Title: APZ42_015011 – Leukotriene A(4) hydrolase in Daphnia magna

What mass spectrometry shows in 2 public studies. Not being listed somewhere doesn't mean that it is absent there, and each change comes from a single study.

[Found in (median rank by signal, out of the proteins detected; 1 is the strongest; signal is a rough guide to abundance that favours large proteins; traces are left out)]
gut | #320 of 5000 (1 study)
whole organism | #280 of 2300 (1 study)
whole body | #460 of 4400 (1 study)